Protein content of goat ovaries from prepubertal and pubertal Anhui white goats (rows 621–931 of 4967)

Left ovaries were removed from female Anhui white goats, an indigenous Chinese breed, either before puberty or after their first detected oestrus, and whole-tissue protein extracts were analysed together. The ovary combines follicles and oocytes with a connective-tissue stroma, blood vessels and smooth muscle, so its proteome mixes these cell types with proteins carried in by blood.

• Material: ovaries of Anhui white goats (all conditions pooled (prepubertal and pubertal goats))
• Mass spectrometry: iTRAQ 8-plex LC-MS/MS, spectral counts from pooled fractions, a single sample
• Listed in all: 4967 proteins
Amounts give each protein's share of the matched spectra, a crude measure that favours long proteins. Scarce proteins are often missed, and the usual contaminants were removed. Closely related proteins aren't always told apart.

• SEPTIN11 Septin 11  340 ppm
• PDGFRB Platelet-derived growth factor receptor beta  340 ppm
• USP7 Ubiquitin carboxyl-terminal hydrolase 7  340 ppm
• PSMD5 26S proteasome non-ATPase regulatory subunit 5  340 ppm
• eef1b Elongation factor 1-beta  340 ppm
• LOC102168295 Amine oxidase  340 ppm
• YWHAG Tyrosine 3-monooxygenase/tryptophan 5-monooxygenase activation protein gamma  340 ppm
• BANF1 Barrier-to-autointegration factor  340 ppm
• TMED10 Transmembrane p24 trafficking protein 10  340 ppm
• DPP3 Dipeptidyl peptidase 3  340 ppm
• RPS6KA3 Ribosomal protein S6 kinase  340 ppm
• FKBP5 peptidylprolyl isomerase  340 ppm
• CTNND1 Catenin delta 1  340 ppm
• A0A8C2R278 3-ketoacyl-CoA thiolase, mitochondrial  340 ppm
• EEF1D Elongation factor 1-delta  340 ppm
• ARHGDIA Rho GDP-dissociation inhibitor 1  340 ppm
• COL15A1 Collagen alpha-1(XV) chain  340 ppm
• EIF3L Eukaryotic translation initiation factor 3 subunit L  340 ppm
• SUGP2 SURP and G-patch domain containing 2  330 ppm
• THOP1 Thimet oligopeptidase  330 ppm
• FLII Protein flightless-1 homolog  330 ppm
• PDLIM7 PDZ and LIM domain protein 7  330 ppm
• SF3B2 Splicing factor 3b subunit 2  330 ppm
• ALDH18A1 Delta-1-pyrroline-5-carboxylate synthase  330 ppm
• PSIP1 PC4 and SFRS1-interacting protein  330 ppm
• CYFIP1 Cytoplasmic FMR1-interacting protein  330 ppm
• LOC102189464 Apolipoprotein F  330 ppm
• FUS RNA-binding protein FUS  330 ppm
• SON Protein SON  330 ppm
• NUP214 Nuclear pore complex protein Nup214  330 ppm
• TPP2 Tripeptidyl-peptidase 2  330 ppm
• MYO18A Unconventional myosin-XVIIIa  330 ppm
• SNTB2 Beta-2-syntrophin  330 ppm
• SF3A1 Splicing factor 3A subunit 1  330 ppm
• AP2M1 AP-2 complex subunit mu  330 ppm
• PSPC1 Paraspeckle component 1  330 ppm
• HIBADH 3-hydroxyisobutyrate dehydrogenase, mitochondrial  330 ppm
• SERPINA5 Serpin family A member 5  330 ppm
• COPS4 COP9 signalosome complex subunit 4  330 ppm
• EPHB3 Ephrin type-B receptor 3  330 ppm
• GARS1 Glycine--tRNA ligase  330 ppm
• CRP Pentraxin family member  330 ppm
• SOD1 Superoxide dismutase [Cu-Zn]  330 ppm
• SUCLG1 Succinate--CoA ligase  330 ppm
• A0A452G427 UBC core domain-containing protein  330 ppm
• TBCD Tubulin-specific chaperone D  320 ppm
• QDPR Dihydropteridine reductase  320 ppm
• C4BPA Complement component 4 binding protein alpha  320 ppm
• DNAJB1 DnaJ heat shock protein family (Hsp40) member B1  320 ppm
• SVIL Supervillin  320 ppm
• SEC16A Protein transport protein sec16  320 ppm
• PALLD Palladin  320 ppm
• LOC102171351 Lipid-binding serum glycoprotein N-terminal domain-containing protein  320 ppm
• RBBP7 RB binding protein 7, chromatin remodeling factor  320 ppm
• EIF5B Eukaryotic translation initiation factor 5B  320 ppm
• C8A Complement C8 alpha chain  320 ppm
• CSRP1 Cysteine and glycine-rich protein 1  320 ppm
• RPS18 Small ribosomal subunit protein uS13  320 ppm
• A0A452FVB9 Lipid-binding serum glycoprotein N-terminal domain-containing protein  320 ppm
• RHOA Ras homolog family member A  320 ppm
• CACNA2D1 Calcium voltage-gated channel auxiliary subunit alpha2delta 1  320 ppm
• P3H1 procollagen-proline 3-dioxygenase  320 ppm
• A0A8C2QVE2 Ubiquitin carboxyl-terminal hydrolase  320 ppm
• PPP1R7 Protein phosphatase 1 regulatory subunit 7  320 ppm
• MAP1S Microtubule associated protein 1S  320 ppm
• NUDT21 Cleavage and polyadenylation specificity factor subunit 5  320 ppm
• SEC23IP SEC23-interacting protein  320 ppm
• TOMM70 Mitochondrial import receptor subunit TOM70  320 ppm
• A0A8C2Y4B4 Glutathione peroxidase  320 ppm
• PARVA Parvin alpha  320 ppm
• RECK Reversion-inducing cysteine-rich protein with Kazal motifs  320 ppm
• SLC25A3 Solute carrier family 25 member 3  320 ppm
• CNN3 Calponin  320 ppm
• RAB7A Ras-related protein Rab-7a  320 ppm
• ALDH3A2 Aldehyde dehydrogenase  320 ppm
• PYCR3 Pyrroline-5-carboxylate reductase  310 ppm
• SPR Sepiapterin reductase  310 ppm
• LOC102190931 Small ribosomal subunit protein uS8  310 ppm
• PSMA1 Proteasome subunit alpha type  310 ppm
• RAP1B small monomeric GTPase  310 ppm
• XPNPEP1 Xaa-Pro aminopeptidase 1  310 ppm
• STAT5A Signal transducer and activator of transcription  310 ppm
• PSMD12 26S proteasome non-ATPase regulatory subunit 12  310 ppm
• A0A8C2RXH0 Double-stranded RNA-specific adenosine deaminase  310 ppm
• AP3D1 AP-3 complex subunit delta-1  310 ppm
• FBLN1 Fibulin-1  310 ppm
• SERBP1 SERPINE1 mRNA binding protein 1  310 ppm
• MCM4 DNA replication licensing factor MCM4  310 ppm
• CLEC3B C-type lectin domain family 3 member B  310 ppm
• RPN2 Dolichyl-diphosphooligosaccharide--protein glycosyltransferase subunit 2  310 ppm
• EIF5A Eukaryotic translation initiation factor 5A  310 ppm
• A0A452EKN2 Ig-like domain-containing protein  310 ppm
• CORO1A Coronin  310 ppm
• GART Trifunctional purine biosynthetic protein adenosine-3  310 ppm
• TRIM25 E3 ubiquitin/ISG15 ligase TRIM25  310 ppm
• NUCB1 Nucleobindin-1  310 ppm
• LAMC3 Laminin subunit gamma-3  310 ppm
• MSH2 DNA mismatch repair protein  310 ppm
• A0A8C2S9H1 Aspartate aminotransferase  310 ppm
• CALM2 EF-hand calcium-binding domain-containing protein 11  310 ppm
• A0A8C2NE82 Alpha-macroglobulin receptor-binding domain-containing protein  310 ppm
• PCCA Propionyl-CoA carboxylase alpha chain, mitochondrial  310 ppm
• MCM3 DNA replication licensing factor MCM3  310 ppm
• LMAN1 Lectin, mannose binding 1  300 ppm
• CARS1 Cysteine--tRNA ligase, cytoplasmic  300 ppm
• ACTR3 Actin-related protein 3  300 ppm
• A0A452FM33 Fibronectin type-III domain-containing protein  300 ppm
• MPST Sulfurtransferase  300 ppm
• CNN1 Calponin  300 ppm
• A0A452FWX5 Ig-like domain-containing protein  300 ppm
• PRPF6 Pre-mRNA-processing factor 6  300 ppm
• ACIN1 Apoptotic chromatin condensation inducer in the nucleus  300 ppm
• IQGAP2 IQ motif containing GTPase activating protein 2  300 ppm
• RAB2A RAB2A, member RAS onco family  300 ppm
• DDX6 Probable ATP-dependent RNA helicase DDX6  300 ppm
• SEC22B Vesicle-trafficking protein SEC22b  300 ppm
• HNRNPUL1 Heteroous nuclear ribonucleoprotein U like 1  300 ppm
• CAT Catalase  300 ppm
• MCM2 DNA replication licensing factor MCM2  300 ppm
• MYCBP2 E3 ubiquitin-protein ligase MYCBP2  300 ppm
• PLOD3 Procollagen-lysine,2-oxoglutarate 5-dioxygenase 3  300 ppm
• AFM Afamin  300 ppm
• RPS12 40S ribosomal protein S12  300 ppm
• A0A8C2NT55 Myelin expression factor 2  300 ppm
• VWA5A von Willebrand factor A domain-containing protein 5A  300 ppm
• ME1 Malic enzyme  300 ppm
• SWAP70 Switch-associated protein 70  300 ppm
• SORBS2 Sorbin and SH3 domain containing 2  300 ppm
• F13A1 Coagulation factor XIII A chain  300 ppm
• OPA1 Dynamin-like GTPase OPA1, mitochondrial  300 ppm
• SMU1 WD40 repeat-containing protein SMU1  300 ppm
• IMPDH2 Inosine-5'-monophosphate dehydrogenase  300 ppm
• MARS1 Methionine--tRNA ligase, cytoplasmic  300 ppm
• EMC1 ER membrane protein complex subunit 1  300 ppm
• EIF4A1 RNA helicase  300 ppm
• APMAP Adipocyte plasma membrane-associated protein  300 ppm
• PDHA1 Pyruvate dehydrogenase E1 component subunit alpha  290 ppm
• rab11b small monomeric GTPase  290 ppm
• MTR Methionine synthase  290 ppm
• SKIC2 Superkiller complex protein 2  290 ppm
• CSPG4 Chondroitin sulfate proteoglycan 4  290 ppm
• TNS3 Tensin 3  290 ppm
• EPHX2 Bifunctional epoxide hydrolase 2  290 ppm
• RAD23B UV excision repair protein RAD23  290 ppm
• PRPSAP2 Phosphoribosyl pyrophosphate synthase-associated protein 2  290 ppm
• ADD1 Alpha-adducin  290 ppm
• RNH1 Ribonuclease inhibitor  290 ppm
• LOC102182773 Bifunctional phosphoribosylaminoimidazole carboxylase/phosphoribosylaminoimidazole succinocarboxamide synthetase  290 ppm
• RCC2 Protein RCC2  290 ppm
• SLC25A24 Mitochondrial adenyl nucleotide antiporter SLC25A24  290 ppm
• A0A452DT07 RRM domain-containing protein  290 ppm
• SSRP1 FACT complex subunit SSRP1  290 ppm
• FBL Fibrillarin  290 ppm
• PHB1 Prohibitin  290 ppm
• VAPB VAMP associated protein B and C  290 ppm
• A0A8C2RQR4 Sema domain-containing protein  290 ppm
• MOV10 RNA helicase  290 ppm
• SRRM2 Serine/arginine repetitive matrix 2  290 ppm
• YLPM1 YLP motif-containing protein 1  290 ppm
• UBA2 SUMO-activating enzyme subunit 2  290 ppm
• ACSS3 Acyl-CoA synthetase short-chain family member 3, mitochondrial  290 ppm
• POLR2B DNA-directed RNA polymerase subunit beta  290 ppm
• ATP1A2 Sodium/potassium-transporting ATPase subunit alpha  290 ppm
• A0A452FQL0 GMP synthase [glutamine-hydrolyzing]  290 ppm
• CPNE1 Copine-1  290 ppm
• SF3A3 Splicing factor 3a subunit 3  280 ppm
• ERP29 Endoplasmic reticulum resident protein 29  280 ppm
• PALS2 Protein associated with LIN7 2, MAGUK p55 family member  280 ppm
• MYO1B Unconventional myosin-Ib  280 ppm
• CRKL Crk-like protein  280 ppm
• NUP205 Nucleoporin 205  280 ppm
• INPPL1 Phosphatidylinositol 3,4,5-trisphosphate 5-phosphatase 2  280 ppm
• GFPT1 Glutamine--fructose-6-phosphate aminotransferase [isomerizing] 1  280 ppm
• HARS1 Histidine--tRNA ligase, cytoplasmic  280 ppm
• EIF4G2 Eukaryotic translation initiation factor 4 gamma 2  280 ppm
• SEC24C SEC24 homolog C, COPII coat complex component  280 ppm
• RPLP2 Large ribosomal subunit protein P2  280 ppm
• IDE Insulin-degrading enzyme  280 ppm
• LPP LIM domain containing preferred translocation partner in lipoma  280 ppm
• LRRC59 Leucine-rich repeat-containing protein 59  280 ppm
• DSP Desmoplakin  280 ppm
• ACACA Acetyl-CoA carboxylase 1  280 ppm
• LOC102184306 Ras GTPase-activating protein 4B  280 ppm
• PITPNB Phosphatidylinositol transfer protein beta isoform  280 ppm
• SMARCA5 SNF2 related chromatin remodeling ATPase 5  280 ppm
• A0A452EVV8 Tetratricopeptide repeat protein 38  280 ppm
• OAT Ornithine aminotransferase  280 ppm
• POLR2A DNA-directed RNA polymerase subunit  280 ppm
• PSMC4 26S proteasome regulatory subunit 6B  280 ppm
• OPLAH 5-oxoprolinase, ATP-hydrolysing  280 ppm
• A0A8C2P103 Ankyrin-2  280 ppm
• PRMT1 type I protein arginine methyltransferase  280 ppm
• ARPC4 Actin-related protein 2/3 complex subunit 4  280 ppm
• DPYD Dihydropyrimidine dehydrogenase  280 ppm
• XRCC6 X-ray repair cross-complementing protein 6  280 ppm
• ROCK1 Rho-associated protein kinase  270 ppm
• HSPA2 Heat shock-related 70 kDa protein 2  270 ppm
• HNRNPH1 Heteroous nuclear ribonucleoprotein H1  270 ppm
• LOC102178324 Uncharacterized protein  270 ppm
• DHFR Dihydrofolate reductase  270 ppm
• ABHD14B Putative protein-lysine deacylase ABHD14B  270 ppm
• PAK2 non-specific serine/threonine protein kinase  270 ppm
• ERAP1 Aminopeptidase  270 ppm
• SUPT16H FACT complex subunit  270 ppm
• MCM7 DNA replication licensing factor MCM7  270 ppm
• ACADS Short-chain specific acyl-CoA dehydrogenase, mitochondrial  270 ppm
• UQCRC1 Cytochrome b-c1 complex subunit 1, mitochondrial  270 ppm
• PSMD6 26S proteasome non-ATPase regulatory subunit 6  270 ppm
• IDH3A Isocitrate dehydrogenase  270 ppm
• ASRGL1 Isoaspartyl peptidase/L-asparaginase  270 ppm
• SNX5 Sorting nexin  270 ppm
• RCN1 Reticulocalbin-1  270 ppm
• AGP Alpha-1-acid glycoprotein  270 ppm
• NAXD ATP-dependent (S)-NAD(P)H-hydrate dehydratase  270 ppm
• RAD50 DNA repair protein RAD50  270 ppm
• PTPN23 Tyrosine-protein phosphatase non-receptor type 23  270 ppm
• THRAP3 Thyroid hormone receptor associated protein 3  270 ppm
• PSMA2 Proteasome subunit alpha type  270 ppm
• PPID Peptidyl-prolyl cis-trans isomerase D  270 ppm
• LDH-A L-lactate dehydrogenase  270 ppm
• MCM6 DNA replication licensing factor MCM6  270 ppm
• TMEM43 Transmembrane protein 43  270 ppm
• WARS1 Tryptophan--tRNA ligase, cytoplasmic  270 ppm
• ATL3 Atlastin GTPase 3  270 ppm
• PSMD13 26S proteasome non-ATPase regulatory subunit 13  270 ppm
• PUF60 Poly(U)-binding-splicing factor PUF60  270 ppm
• ATAD3A ATPase family AAA domain containing 3A  270 ppm
• TNS2 Tensin 2  270 ppm
• UBA6 Ubiquitin-like modifier-activating enzyme 6  270 ppm
• EIF3B Eukaryotic translation initiation factor 3 subunit B  270 ppm
• CCAR1 Cell division cycle and apoptosis regulator protein 1  270 ppm
• A0A8C2RUV2 LIM and senescent cell antigen-like-containing domain protein 1  270 ppm
• PSMA7 Proteasome subunit alpha type  270 ppm
• ENO2 phosphopyruvate hydratase  270 ppm
• LOC102188434 Cytochrome c oxidase subunit 4  270 ppm
• BZW1 Basic leucine zipper and W2 domains 1  270 ppm
• A0A8C2XU05 RRM domain-containing protein  270 ppm
• SAMM50 Sorting and assembly machinery component 50 homolog  260 ppm
• MATN2 Matrilin-2  260 ppm
• LOC102175177 Vascular cell adhesion protein 1  260 ppm
• DDX5 Probable ATP-dependent RNA helicase DDX5  260 ppm
• KLKB1 Plasma kallikrein  260 ppm
• LMOD1 Leiomodin-1  260 ppm
• AHCYL1 Adenosylhomocysteinase like 1  260 ppm
• PRKAR1A cAMP-dependent protein kinase type I-alpha regulatory subunit  260 ppm
• NDUFA9 NADH dehydrogenase [ubiquinone] 1 alpha subcomplex subunit 9, mitochondrial  260 ppm
• HSPH1 Heat shock protein 105 kDa  260 ppm
• FHL2 Four and a half LIM domains 2  260 ppm
• ITGA9 Integrin alpha-9  260 ppm
• LTBP4 Latent-transforming growth factor beta-binding protein 4  260 ppm
• ERLIN2 Erlin  260 ppm
• SGTA Small glutamine-rich tetratricopeptide repeat-containing protein alpha  260 ppm
• GNPDA1 Glucosamine-6-phosphate isomerase  260 ppm
• PADI6 Protein-arginine deiminase  260 ppm
• GOLGA4 Golgin A4  260 ppm
• CPNE3 Copine-3  260 ppm
• A0A8C2RL10 RRM domain-containing protein  260 ppm
• HSPA12B Heat shock protein family A (Hsp70) member 12B  260 ppm
• PCCB Propionyl-CoA carboxylase beta chain, mitochondrial  260 ppm
• CLIP1 CAP-Gly domain containing linker protein 1  260 ppm
• USP14 Ubiquitin carboxyl-terminal hydrolase  260 ppm
• DDX19B RNA helicase  260 ppm
• ASAH1 Acid ceramidase  260 ppm
• AIFM1 Apoptosis-inducing factor 1, mitochondrial  260 ppm
• ACY1 N-acyl-aliphatic-L-amino acid amidohydrolase  260 ppm
• NBAS NBAS subunit of NRZ tethering complex  260 ppm
• STOML2 Stomatin-like protein 2, mitochondrial  260 ppm
• SERPINA7 Thyroxine-binding globulin  260 ppm
• EIF4A3 Eukaryotic initiation factor 4A-III  260 ppm
• ACTR2 Actin-related protein 2  260 ppm
• SCFD1 Sec1 family domain-containing protein 1  260 ppm
• LOC102178679 Serpin B6  260 ppm
• AGT Angiotensinogen  260 ppm
• ATP1B1 Sodium/potassium-transporting ATPase subunit beta  250 ppm
• A0A8C2P811 Fumarylacetoacetase-like C-terminal domain-containing protein  250 ppm
• PCMT1 Protein-L-isoaspartate O-methyltransferase  250 ppm
• BUB3 Mitotic checkpoint protein BUB3  250 ppm
• CSNK2A1 Casein kinase II subunit alpha  250 ppm
• SRSF6 Serine and arginine rich splicing factor 6  250 ppm
• ARPC1A Actin-related protein 2/3 complex subunit  250 ppm
• ETFB Electron transfer flavoprotein subunit beta  250 ppm
• PPP1CA Serine/threonine-protein phosphatase  250 ppm
• AIMP1 Aminoacyl tRNA synthetase complex interacting multifunctional protein 1  250 ppm
• PPP1R12A Protein phosphatase 1 regulatory subunit  250 ppm
• PCYOX1 Prenylcysteine oxidase 1  250 ppm
• FMOD Fibromodulin  250 ppm
• HIBCH 3-hydroxyisobutyryl-CoA hydrolase  250 ppm
• SRPRA Signal recognition particle receptor subunit alpha  250 ppm
• PTGIS Prostacyclin synthase  250 ppm
• GDI1 Rab GDP dissociation inhibitor  250 ppm
• SRI Sorcin  250 ppm
• ATP5F1C ATP synthase subunit gamma  250 ppm
• HSD17B4 Peroxisomal multifunctional enzyme type 2  250 ppm
• ESYT2 Extended synaptotagmin-2  250 ppm
• MSH6 DNA mismatch repair protein  250 ppm
• LLGL1 LLGL scribble cell polarity complex component 1  250 ppm
• GLO1 lactoylglutathione lyase  250 ppm
• DDX21 Nucleolar RNA helicase 2  250 ppm
• CMAS N-acylneuraminate cytidylyltransferase  250 ppm
• RETSAT All-trans-retinol 13,14-reductase  250 ppm
• A0A8C2NSK3 Epidermal growth factor receptor substrate 15-like 1  250 ppm
• A0A8C2RRZ4 EF-hand domain-containing protein  250 ppm
• MYH7 Myosin-7  250 ppm
• BCAP31 B-cell receptor-associated protein  250 ppm
• SLC25A12 Solute carrier family 25 member 12  250 ppm
• NUP133 Nuclear pore complex protein Nup133  250 ppm
• DDX23 Probable ATP-dependent RNA helicase DDX23  250 ppm
• CSDE1 Cold shock domain-containing protein E1  250 ppm
• NUP155 Nuclear pore complex protein Nup155  250 ppm
• RDX Radixin  250 ppm
• ARF1 ARF GTPase 1  250 ppm